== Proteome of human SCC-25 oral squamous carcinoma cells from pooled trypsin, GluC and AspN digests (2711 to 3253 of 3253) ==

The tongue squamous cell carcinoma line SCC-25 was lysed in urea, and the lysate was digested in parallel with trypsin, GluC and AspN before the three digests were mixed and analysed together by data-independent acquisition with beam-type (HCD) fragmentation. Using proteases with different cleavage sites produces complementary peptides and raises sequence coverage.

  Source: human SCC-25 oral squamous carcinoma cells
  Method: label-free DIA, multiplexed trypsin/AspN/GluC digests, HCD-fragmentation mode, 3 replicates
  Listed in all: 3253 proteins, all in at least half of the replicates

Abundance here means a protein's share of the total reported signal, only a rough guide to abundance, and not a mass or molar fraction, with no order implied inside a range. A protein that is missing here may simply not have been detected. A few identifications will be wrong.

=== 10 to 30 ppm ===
gene,protein name
ABHD12,Lysophosphatidylserine lipase ABHD12
ACP2,Lysosomal acid phosphatase
ATP6AP2,Renin receptor
BDH1,"D-beta-hydroxybutyrate dehydrogenase, mitochondrial"
BPNT2,"Golgi-resident adenosine 3',5'-bisphosphate 3'-phosphatase"
CDCA5,Sororin
CDCA8,Borealin
CDYL,Chromodomain Y-like protein
CENPB,Major centromere autoantigen B
CHAMP1,Chromosome alignment-maintaining phosphoprotein 1
CHCHD4,Mitochondrial intermembrane space import and assembly protein 40
CHMP1A,Charged multivesicular body protein 1a
CHORDC1,Cysteine and histidine-rich domain-containing protein 1
CREG1,Protein CREG1
CYP51A1,Lanosterol 14-alpha demethylase
DBNL,Drebrin-like protein
DDX10,Probable ATP-dependent RNA helicase DDX10
DDX19A,ATP-dependent RNA helicase DDX19A
DNAJC7,DnaJ homolog subfamily C member 7
DNPEP,Aspartyl aminopeptidase
DPH5,Diphthine methyl ester synthase
DPM3,Dolichol-phosphate mannosyltransferase subunit 3
ECH1,"Delta(3,5)-Delta(2,4)-dienoyl-CoA isomerase, mitochondrial"
EIF4E2,Eukaryotic translation initiation factor 4E type 2
EPN1,Epsin-1
ERLEC1,Endoplasmic reticulum lectin 1
ERMP1,Endoplasmic reticulum metallopeptidase 1
ESRP1,Epithelial splicing regulatory protein 1
ETFDH,"Electron transfer flavoprotein-ubiquinone oxidoreductase, mitochondrial"
FKBP15,FK506-binding protein 15
FNDC3A,Fibronectin type-III domain-containing protein 3A
GABPB1,GA-binding protein subunit beta-1
GATAD2A,Transcriptional repressor p66-alpha
GCLM,Glutamate--cysteine ligase regulatory subunit
GET1,Guided entry of tail-anchored proteins factor 1
GFUS,GDP-L-fucose synthase
GGCX,Vitamin K-dependent gamma-carboxylase
GJA1,Gap junction alpha-1 protein
GNAI1,Guanine nucleotide-binding protein G(i) subunit alpha-1
GOLM1,Golgi membrane protein 1
GRHL2,Grainyhead-like protein 2 homolog
GTF3C3,General transcription factor 3C polypeptide 3
GTF3C4,General transcription factor 3C polypeptide 4
HLA-F,"HLA class I histocompatibility antigen, alpha chain F"
HOMER3,Homer protein homolog 3
INCENP,Inner centromere protein
JPT2,Jupiter microtubule associated homolog 2
KDM2A,Lysine-specific demethylase 2A
LGALS8,Galectin-8
LRRC1,Leucine-rich repeat-containing protein 1
MECR,"Enoyl-[acyl-carrier-protein] reductase, mitochondrial"
MMAB,Corrinoid adenosyltransferase MMAB
MNAT1,CDK-activating kinase assembly factor MAT1
MOB4,MOB-like protein phocein
MPHOSPH8,M-phase phosphoprotein 8
MPZL2,Myelin protein zero-like protein 2
MRE11,Double-strand break repair protein MRE11
MRPL33,Large ribosomal subunit protein bL33m
MTFP1,Mitochondrial fission process protein 1
MTPN,Myotrophin
MTX1,Metaxin-1
NAA10,N-alpha-acetyltransferase 10
NAE1,NEDD8-activating enzyme E1 regulatory subunit
NAXE,NAD(P)H-hydrate epimerase
NCOA4,Nuclear receptor coactivator 4
NCSTN,Nicastrin
NDUFA7,NADH dehydrogenase [ubiquinone] 1 alpha subcomplex subunit 7
NUDCD1,NudC domain-containing protein 1
NUP88,Nuclear pore complex protein Nup88
PAIP1,Polyadenylate-binding protein-interacting protein 1
PAK1IP1,p21-activated protein kinase-interacting protein 1
PALLD,Palladin
PANX1,Pannexin-1
PAPOLA,Poly(A) polymerase alpha
PDAP1,28 kDa heat- and acid-stable phosphoprotein
PDXDC1,Pyridoxal-dependent decarboxylase domain-containing protein 1
PDXK,Pyridoxal kinase
PIGS,GPI-anchor transamidase component PIGS
PIP5K1C/PIP5K1A,Phosphatidylinositol 4-phosphate 5-kinase type-1 gamma
PLEKHA5,Pleckstrin homology domain-containing family A member 5
POLR1F,DNA-directed RNA polymerase I subunit RPA43
POMK,Protein O-mannose kinase
PPP6C,Serine/threonine-protein phosphatase 6 catalytic subunit
PTDSS1,Phosphatidylserine synthase 1
PTPRK,Receptor-type tyrosine-protein phosphatase kappa
RCOR1,REST corepressor 1
RDH13,Retinol dehydrogenase 13
RHOT2,Mitochondrial Rho GTPase 2
RIDA,2-iminobutanoate/2-iminopropanoate deaminase
RPF1,Ribosome production factor 1
RTF1,RNA polymerase-associated protein RTF1 homolog
SELENOF,Selenoprotein F
SERF2,Small EDRK-rich factor 2
SFSWAP,"Splicing factor, suppressor of white-apricot homolog"
SIGMAR1,Sigma non-opioid intracellular receptor 1
SMARCC2,SWI/SNF complex subunit SMARCC2
SMS,Spermine synthase
SNX12,Sorting nexin-12
SNX6,Sorting nexin-6
SP1,Transcription factor Sp1
SP110,Sp110 nuclear body protein
SP140L,Nuclear body protein SP140-like protein
SPIN1,Spindlin-1
SPINT1,Kunitz-type protease inhibitor 1
SPR,Sepiapterin reductase
SRC,Proto-oncogene tyrosine-protein kinase Src
STRN,Striatin
TFIP11,Tuftelin-interacting protein 11
THOC5,THO complex subunit 5
TIMM23,Mitochondrial import inner membrane translocase subunit Tim23
TMED3,Transmembrane emp24 domain-containing protein 3
TMEM126A,Transmembrane protein 126A
TPP2,Tripeptidyl-peptidase 2
TRIM33,E3 ubiquitin-protein ligase TRIM33
UBE2K,Ubiquitin-conjugating enzyme E2 K
UBE2V2,Ubiquitin-conjugating enzyme E2 variant 2
UBE4A,Ubiquitin conjugation factor E4 A
UCHL3,Ubiquitin carboxyl-terminal hydrolase isozyme L3
UGT1A10,UDP-glucuronosyltransferase 1A10
VMA22,Vacuolar ATPase assembly protein VMA22
VSIR,V-type immunoglobulin domain-containing suppressor of T-cell activation
WDR5B,WD repeat-containing protein 5B
YKT6,Synaptobrevin homolog YKT6
YME1L1,ATP-dependent zinc metalloprotease YME1L1
ZBTB7A,Zinc finger and BTB domain-containing protein 7A
ZC3H13,Zinc finger CCCH domain-containing protein 13
ZNF385A,Zinc finger protein 385A
ZNF622,Cytoplasmic 60S subunit biogenesis factor ZNF622
ZNF706,Zinc finger protein 706
ZW10,Centromere/kinetochore protein zw10 homolog

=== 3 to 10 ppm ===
gene,protein name
ABHD10,"Palmitoyl-protein thioesterase ABHD10, mitochondrial"
ABRACL,Costars family protein ABRACL
ACSF3,"Malonate--CoA ligase ACSF3, mitochondrial"
ADAM9,Disintegrin and metalloproteinase domain-containing protein 9
ADD1,Alpha-adducin
ADSL,Adenylosuccinate lyase
AKAP12,A-kinase anchor protein 12
ALG1,Chitobiosyldiphosphodolichol beta-mannosyltransferase
ALKBH5,RNA demethylase ALKBH5
ANAPC7,Anaphase-promoting complex subunit 7
ANKFY1,Rabankyrin-5
APOOL,MICOS complex subunit MIC27
APTX,Aprataxin
ARHGDIB,Rho GDP-dissociation inhibitor 2
ARID1A,AT-rich interactive domain-containing protein 1A
ARMC10,Armadillo repeat-containing protein 10
ASCC3,Activating signal cointegrator 1 complex subunit 3
ATPAF1,ATP synthase mitochondrial F1 complex assembly factor 1
ATPAF2,ATP synthase mitochondrial F1 complex assembly factor 2
ATRX,Transcriptional regulator ATRX
BAIAP2L1,BAR/IMD domain-containing adapter protein 2-like 1
BAZ2A,Bromodomain adjacent to zinc finger domain protein 2A
BBX,HMG box transcription factor BBX
BCS1L,Mitochondrial chaperone BCS1
BET1L,BET1-like protein
BRD2,Bromodomain-containing protein 2
BRD4,Bromodomain-containing protein 4
C19orf25,UPF0449 protein C19orf25
C1D,Nuclear nucleic acid-binding protein C1D
C6orf120,UPF0669 protein C6orf120
C9orf78,Splicing factor C9orf78
CA2,Carbonic anhydrase 2
CARS1,"Cysteine--tRNA ligase, cytoplasmic"
CASK,Peripheral plasma membrane protein CASK
CBFB,Core-binding factor subunit beta
CDC20,Cell division cycle protein 20 homolog
CFDP1,Craniofacial development protein 1
CHAF1A,Chromatin assembly factor 1 subunit A
CHCHD6,MICOS complex subunit MIC25
CHD2,Chromodomain-helicase-DNA-binding protein 2
CHMP3,Charged multivesicular body protein 3
CHMP6,Charged multivesicular body protein 6
CLNS1A,Methylosome subunit pICln
CLPP,"ATP-dependent Clp protease proteolytic subunit, mitochondrial"
CNOT3,CCR4-NOT transcription complex subunit 3
COG2,Conserved oligomeric Golgi complex subunit 2
COIL,Coilin
COL4A1,Collagen alpha-1(IV) chain
COPS6,COP9 signalosome complex subunit 6
COPS7A,COP9 signalosome complex subunit 7a
COX6A1,"Cytochrome c oxidase subunit 6A1, mitochondrial"
COX7A2L,"Cytochrome c oxidase subunit 7A2-like, mitochondrial"
CPD,Carboxypeptidase D
CPVL,Probable serine carboxypeptidase CPVL
CSNK1D,Casein kinase I isoform delta
CUL2,Cullin-2
CWC22,Pre-mRNA-splicing factor CWC22 homolog
CWF19L1,CWF19-like protein 1
CYB5A,Cytochrome b5
CYP2S1,Cytochrome P450 2S1
DCAF7,DDB1- and CUL4-associated factor 7
DCTN1,Dynactin subunit 1
DCTPP1,dCTP pyrophosphatase 1
DCUN1D1,DCN1-like protein 1
DDX28,Probable ATP-dependent RNA helicase DDX28
DDX31,ATP-dependent DNA helicase DDX31
DDX51,ATP-dependent RNA helicase DDX51
DDX55,ATP-dependent RNA helicase DDX55
DERL2,Derlin-2
DHCR24,Delta(24)-sterol reductase
DHRS1,Dehydrogenase/reductase SDR family member 1
DHTKD1,2-oxoadipate dehydrogenase complex component E1
DMAP1,DNA methyltransferase 1-associated protein 1
EAPP,E2F-associated phosphoprotein
EDC4,Enhancer of mRNA-decapping protein 4
EHBP1L1,EH domain-binding protein 1-like protein 1
EHMT2,Histone-lysine N-methyltransferase EHMT2
EIF2B3,Translation initiation factor eIF2B subunit gamma
EIF2B4,Translation initiation factor eIF2B subunit delta
ELOF1,Transcription elongation factor 1 homolog
EMC8,ER membrane protein complex subunit 8
EPB41L1,Band 4.1-like protein 1
EPHB2,Ephrin type-B receptor 2
ERC1,ELKS/Rab6-interacting/CAST family member 1
ERCC3,General transcription and DNA repair factor IIH helicase/translocase subunit XPB
ERCC6,Chimeric ERCC6-PGBD3 protein
ESF1,ESF1 homolog
ESRP2,Epithelial splicing regulatory protein 2
EXOSC8,Exosome complex component RRP43
FRMD8,FERM domain-containing protein 8
FTL,Ferritin light chain
FYTTD1,UAP56-interacting factor
FZD6,Frizzled-6
GALNT1,Polypeptide N-acetylgalactosaminyltransferase 1
GALNT7,N-acetylgalactosaminyltransferase 7
GBF1,Golgi-specific brefeldin A-resistance guanine nucleotide exchange factor 1
GGH,Gamma-glutamyl hydrolase
GLMP,Glycosylated lysosomal membrane protein
GNPAT,Dihydroxyacetone phosphate acyltransferase
GNPNAT1,Glucosamine 6-phosphate N-acetyltransferase
GOLGA4,Golgin subfamily A member 4
GPR180,Integral membrane protein GPR180
GRHPR,Glyoxylate reductase/hydroxypyruvate reductase
GSDMD,Gasdermin-D
GSR,"Glutathione reductase, mitochondrial"
GTF2H1,General transcription factor IIH subunit 1
GTF3C2,General transcription factor 3C polypeptide 2
GTPBP10,GTP-binding protein 10
GTPBP3,"5-taurinomethyluridine-[tRNA] synthase subunit GTPB3, mitochondrial"
HGH1,Protein HGH1 homolog
HIGD2A,"HIG1 domain family member 2A, mitochondrial"
HLA-E,"HLA class I histocompatibility antigen, alpha chain E"
HNRNPLL,Heterogeneous nuclear ribonucleoprotein L-like
HOMEZ,Homeobox and leucine zipper protein Homez
HSF1,Heat shock factor protein 1
HSP90AB4P,Putative heat shock protein HSP 90-beta 4
HSPA4L,Heat shock 70 kDa protein 4L
HSPBP1,Hsp70-binding protein 1
ICAM1,Intercellular adhesion molecule 1
IFIT2,Interferon-induced protein with tetratricopeptide repeats 2
IRF6,Interferon regulatory factor 6
ITGB5,Integrin beta-5
KIAA1217,Sickle tail protein homolog
KIAA1671,Uncharacterized protein KIAA1671
KIF2C,Kinesin-like protein KIF2C
KLF5,Krueppel-like factor 5
KNOP1,Lysine-rich nucleolar protein 1
KPNA1,Importin subunit alpha-5
LANCL2,LanC-like protein 2
LARP7,La-related protein 7
LARS2,"Leucine--tRNA ligase, mitochondrial"
LCLAT1,Lysocardiolipin acyltransferase 1
LIMS1,LIM and senescent cell antigen-like-containing domain protein 1
LLGL1,Lethal(2) giant larvae protein homolog 1
LONP2,"Lon protease homolog 2, peroxisomal"
LPCAT4,Lysophospholipid acyltransferase LPCAT4
LRRC8D,Volume-regulated anion channel subunit LRRC8D
LRRFIP1,Leucine-rich repeat flightless-interacting protein 1
LSM14A,Protein LSM14 homolog A
LY6K,Lymphocyte antigen 6K
LYPLA2,Acyl-protein thioesterase 2
MAD1L1,Mitotic spindle assembly checkpoint protein MAD1
MAP2K1,Dual specificity mitogen-activated protein kinase kinase 1
MAP4K4,Mitogen-activated protein kinase kinase kinase kinase 4
MAP7,Ensconsin
MAP7D1,MAP7 domain-containing protein 1
MAPK14,Mitogen-activated protein kinase 14
MARCKSL1,MARCKS-related protein
MBD1,Methyl-CpG-binding domain protein 1
MBD2,Methyl-CpG-binding domain protein 2
MBOAT2,Membrane-bound glycerophospholipid O-acyltransferase 2
MCMBP,Mini-chromosome maintenance complex-binding protein
MECP2,Methyl-CpG-binding protein 2
MED20,Mediator of RNA polymerase II transcription subunit 20
MED21,Mediator of RNA polymerase II transcription subunit 21
MED22,Mediator of RNA polymerase II transcription subunit 22
MED24,Mediator of RNA polymerase II transcription subunit 24
MED4,Mediator of RNA polymerase II transcription subunit 4
MEN1,Menin
MEPCE,7SK snRNA methylphosphate capping enzyme
METTL15,12S rRNA N(4)-cytidine methyltransferase METTL15
MIA2,Melanoma inhibitory activity protein 2
MORC2,ATPase MORC2
MORF4L1,Mortality factor 4-like protein 1
MPDU1,Mannose-P-dolichol utilization defect 1 protein
MRPL30,Large ribosomal subunit protein uL30m
MRPL35,Large ribosomal subunit protein bL35m
MRPL42,Large ribosomal subunit protein mL42
MRPL52,Large ribosomal subunit protein mL52
MRPL57,Large ribosomal subunit protein mL63
MTG1,Mitochondrial ribosome-associated GTPase 1
MYH10,Myosin-10
NADK2,"NAD kinase 2, mitochondrial"
NCAPD2,Condensin complex subunit 1
NCAPH,Condensin complex subunit 2
NDC1,Nucleoporin NDC1
NDUFA3,NADH dehydrogenase [ubiquinone] 1 alpha subcomplex subunit 3
NELFA,Negative elongation factor A
NELFCD,Negative elongation factor C/D
NFYA,Nuclear transcription factor Y subunit alpha
NHSL3,NHS-like protein 3
NMD3,60S ribosomal export protein NMD3
NMNAT1,Nicotinamide/nicotinic acid mononucleotide adenylyltransferase 1
NOL8,Nucleolar protein 8
NOM1,Nucleolar MIF4G domain-containing protein 1
NSUN4,5-cytosine rRNA methyltransferase NSUN4
NTMT1,N-terminal Xaa-Pro-Lys N-methyltransferase 1
NUBP2,Cytosolic Fe-S cluster assembly factor NUBP2
NUSAP1,Nucleolar and spindle-associated protein 1
NVL,Nuclear valosin-containing protein-like
NXT2,NTF2-related export protein 2
ORC2,Origin recognition complex subunit 2
OSBPL3,Oxysterol-binding protein-related protein 3
OSGEP,tRNA N6-adenosine threonylcarbamoyltransferase
PACSIN2,Protein kinase C and casein kinase substrate in neurons protein 2
PALS1,Protein PALS1
PARP2,Poly [ADP-ribose] polymerase 2
PBRM1,Protein polybromo-1
PCCB,"Propionyl-CoA carboxylase beta chain, mitochondrial"
PEF1,Peflin
PEPD,Xaa-Pro dipeptidase
PEX3,Peroxisomal biogenesis factor 3
PGM2,Phosphopentomutase
PHF3,PHD finger protein 3
PHLDA3,Pleckstrin homology-like domain family A member 3
PHLDB2,Pleckstrin homology-like domain family B member 2
PHRF1,PHD and RING finger domain-containing protein 1
PIGT,GPI-anchor transamidase component PIGT
PIN1,Peptidyl-prolyl cis-trans isomerase NIMA-interacting 1
PIP4K2C,Phosphatidylinositol 5-phosphate 4-kinase type-2 gamma
PLAA,Phospholipase A-2-activating protein
PLK1,Serine/threonine-protein kinase PLK1
POGZ,Pogo transposable element with ZNF domain
POLA2,DNA polymerase alpha subunit B
POLD1,DNA polymerase delta catalytic subunit
POLD2,DNA polymerase delta subunit 2
POLR1D,DNA-directed RNA polymerases I and III subunit RPAC2
PPL,Periplakin
PPP1R9B,Neurabin-2
PPP3R1,Calcineurin subunit B type 1
PRCC,Proline-rich protein PRCC
PRKCI,Protein kinase C iota type
PRPS1,Ribose-phosphate pyrophosphokinase 1
PSIP1,PC4 and SFRS1-interacting protein
PTK2,Focal adhesion kinase 1
PTPN11,Tyrosine-protein phosphatase non-receptor type 11
PTRH1,Peptidyl-tRNA hydrolase
PURA,Transcriptional activator protein Pur-alpha
PUS7,Pseudouridylate synthase 7 homolog
PVR,Poliovirus receptor
QRICH1,Transcriptional regulator QRICH1
RAB25,Ras-related protein Rab-25
RAB39A,Ras-related protein Rab-39A
RAB5A,Ras-related protein Rab-5A
RAP2C,Ras-related protein Rap-2c
RARS2,"Probable arginine--tRNA ligase, mitochondrial"
RBM5,RNA-binding protein 5
RBMX2,"RNA-binding motif protein, X-linked 2"
RDH14,Retinol dehydrogenase 14
RELA,Transcription factor p65
RFX1,MHC class II regulatory factor RFX1
RMND1,Required for meiotic nuclear division protein 1 homolog
RNASET2,Ribonuclease T2
RPP38,Ribonuclease P protein subunit p38
RPUSD2,Pseudouridylate synthase RPUSD2
RRM1,Ribonucleoside-diphosphate reductase large subunit
RRP36,Ribosomal RNA processing protein 36 homolog
RRP7A,Ribosomal RNA-processing protein 7 homolog A
RSL24D1,Probable ribosome biogenesis protein RLP24
RSRC2,Arginine/serine-rich coiled-coil protein 2
RTF2,Replication termination factor 2
SAR1B,Small COPII coat GTPase SAR1B
SCAF1,"Splicing factor, arginine/serine-rich 19"
SCAMP1,Secretory carrier-associated membrane protein 1
SLC25A32,Solute carrier family 25 member 32
SLC33A1,Acetyl-coenzyme A transporter 1
SLC44A2,Choline transporter-like protein 2
SLC4A7,Sodium bicarbonate cotransporter 3
SMARCA1,SWI/SNF-related matrix-associated actin-dependent regulator of chromatin subfamily A member 1
SMARCD2,SWI/SNF-related matrix-associated actin-dependent regulator of chromatin subfamily D member 2
SMN1,Survival motor neuron protein
SNAPIN,SNARE-associated protein Snapin
SNIP1,Smad nuclear-interacting protein 1
SNX1,Sorting nexin-1
SPATS2,Spermatogenesis-associated serine-rich protein 2
SPTBN2,"Spectrin beta chain, non-erythrocytic 2"
SSU72,RNA polymerase II subunit A C-terminal domain phosphatase SSU72
STAT3,Signal transducer and activator of transcription 3
STK24,Serine/threonine-protein kinase 24
STK3,Serine/threonine-protein kinase 3
STOM,Stomatin
STRN3,Striatin-3
STX10,Syntaxin-10
STX3,Syntaxin-3
STX6,Syntaxin-6
SUGP1,SURP and G-patch domain-containing protein 1
SUMF1,Formylglycine-generating enzyme
SYAP1,Synapse-associated protein 1
SYNE2,Nesprin-2
TACC1,Transforming acidic coiled-coil-containing protein 1
TCEAL4,Transcription elongation factor A protein-like 4
TEAD1,Transcriptional enhancer factor TEF-1
TERF2IP,Telomeric repeat-binding factor 2-interacting protein 1
TGOLN2,Trans-Golgi network integral membrane protein 2
THOC7,THO complex subunit 7
TIA1,Cytotoxic granule associated RNA binding protein TIA1
TIGAR,"Fructose-2,6-bisphosphatase TIGAR"
TIMMDC1,"Complex I assembly factor TIMMDC1, mitochondrial"
TMEM201,Transmembrane protein 201
TMEM209,Transmembrane protein 209
TMEM40,Transmembrane protein 40
TOE1,Target of EGR1 protein 1
TOM1L2,TOM1-like protein 2
TOMM20,Mitochondrial import receptor subunit TOM20 homolog
TOMM7,Mitochondrial import receptor subunit TOM7 homolog
TOR1A,Torsin-1A
TPD52L1,Tumor protein D53
TRIP6,Thyroid receptor-interacting protein 6
TRMT2A,tRNA (uracil-5-)-methyltransferase homolog A
TSN,Translin
TSNAX,Translin-associated protein X
TSPAN13,Tetraspanin-13
TWF2,Twinfilin-2
TXLNG,Gamma-taxilin
TXNDC9,Thioredoxin domain-containing protein 9
TXNL4A,Thioredoxin-like protein 4A
TXNRD1,"Thioredoxin reductase 1, cytoplasmic"
TYSND1,Peroxisomal leader peptide-processing protease
UBAC2,Ubiquitin-associated domain-containing protein 2
UBE2C,Ubiquitin-conjugating enzyme E2 C
UBQLN4,Ubiquilin-4
UBR7,Putative E3 ubiquitin-protein ligase UBR7
UGP2,UTP--glucose-1-phosphate uridylyltransferase
UMPS,Uridine 5'-monophosphate synthase
UNC45A,Protein unc-45 homolog A
UNC93B1,Protein unc-93 homolog B1
UNG,Uracil-DNA glycosylase
USE1,Vesicle transport protein USE1
USP15,Ubiquitin carboxyl-terminal hydrolase 15
VAMP7,Vesicle-associated membrane protein 7
VIRMA,Protein virilizer homolog
VTI1A,Vesicle transport through interaction with t-SNAREs homolog 1A
WAC,WW domain-containing adapter protein with coiled-coil
WASHC3,WASH complex subunit 3
WDFY1,WD repeat and FYVE domain-containing protein 1
WDR26,WD repeat-containing protein 26
WDR75,WD repeat-containing protein 75
WIZ,Protein Wiz
XRCC4,DNA repair protein XRCC4
YIPF6,Protein YIPF6
ZFP91,E3 ubiquitin-protein ligase ZFP91
ZGPAT,Zinc finger CCCH-type with G patch domain-containing protein
ZMAT2,Zinc finger matrin-type protein 2
ZMYND8,MYND-type zinc finger-containing chromatin reader ZMYND8
ZNF148,Zinc finger protein 148
ZNF281,Zinc finger protein 281
ZNF593,Zinc finger protein 593

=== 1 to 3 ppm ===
gene name,protein
AFDN,Afadin
AMFR,E3 ubiquitin-protein ligase AMFR
CAMK2G,Calcium/calmodulin-dependent protein kinase type II subunit gamma
CD2AP,CD2-associated protein
CDC42BPB,Serine/threonine-protein kinase MRCK beta
CDK6,Cyclin-dependent kinase 6
CIAPIN1,Anamorsin
COX11,"Cytochrome c oxidase assembly protein COX11, mitochondrial"
DHX37,Probable ATP-dependent RNA helicase DHX37
ECT2,Protein ECT2
EIF4EBP1,Eukaryotic translation initiation factor 4E-binding protein 1
EPN2,Epsin-2
EVPL,Envoplakin
FSTL1,Follistatin-related protein 1
GBP1,Guanylate-binding protein 1
GGCT,Gamma-glutamylcyclotransferase
GOLGA1,Golgin subfamily A member 1
GPATCH8,G patch domain-containing protein 8
GTF2H3,General transcription factor IIH subunit 3
GTF2H4,General transcription factor IIH subunit 4
GTF2H5,General transcription factor IIH subunit 5
HMGN3,High mobility group nucleosome-binding domain-containing protein 3
INTS9,Integrator complex subunit 9
KAT7,Histone acetyltransferase KAT7
MAZ,Myc-associated zinc finger protein
MTOR,Serine/threonine-protein kinase mTOR
NIF3L1,NIF3-like protein 1
NIPBL,Nipped-B-like protein
PAXBP1,PAX3- and PAX7-binding protein 1
PDE12,"2',5'-phosphodiesterase 12"
PEA15,Astrocytic phosphoprotein PEA-15
PEX13,Peroxisomal membrane protein PEX13
PGM1,Phosphoglucomutase-1
PHPT1,14 kDa phosphohistidine phosphatase
POLR1B,DNA-directed RNA polymerase I subunit RPA2
PPID,Peptidyl-prolyl cis-trans isomerase D
PRCP,Lysosomal Pro-X carboxypeptidase
PRIM2,DNA primase large subunit
RAB11FIP5,Rab11 family-interacting protein 5
RAB3GAP2,Rab3 GTPase-activating protein non-catalytic subunit
RAB5B,Ras-related protein Rab-5B
RAI1,Retinoic acid-induced protein 1
RNPEP,Aminopeptidase B
SDE2,Splicing regulator SDE2
SLC12A2,Solute carrier family 12 member 2
SMC1B,Structural maintenance of chromosomes protein 1B
SPAG9,C-Jun-amino-terminal kinase-interacting protein 4
STAM2,Signal transducing adapter molecule 2
STX16,Syntaxin-16
TAF6,Transcription initiation factor TFIID subunit 6
TFB1M,"Dimethyladenosine transferase 1, mitochondrial"
THEM4,Acyl-coenzyme A thioesterase THEM4
TIPRL,TIP41-like protein
TPD52,Tumor protein D52
TRIM22,E3 ubiquitin-protein ligase TRIM22
UQCC1,Ubiquinol-cytochrome c reductase complex assembly factor 1
UXS1,UDP-glucuronic acid decarboxylase 1
VPS72,Vacuolar protein sorting-associated protein 72 homolog
ZNF687,Zinc finger protein 687

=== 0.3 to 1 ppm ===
gene name,protein name
AGFG1,Arf-GAP domain and FG repeat-containing protein 1
ANKRD17,Ankyrin repeat domain-containing protein 17
CCDC59,Thyroid transcription factor 1-associated protein 26
CETN2,Centrin-2
CHTF18,Chromosome transmission fidelity protein 18 homolog
CKAP2,Cytoskeleton-associated protein 2
DTD1,D-aminoacyl-tRNA deacylase 1
GPT2,Alanine aminotransferase 2
JAGN1,Protein jagunal homolog 1
MPG,DNA-3-methyladenine glycosylase
NRDC,Nardilysin
PEX19,Peroxisomal biogenesis factor 19
SEC16A,Protein transport protein Sec16A
SLC16A3,Monocarboxylate transporter 4
TCF20,Transcription factor 20
TMUB1,Transmembrane and ubiquitin-like domain-containing protein 1

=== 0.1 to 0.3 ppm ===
gene,name
SP3,Transcription factor Sp3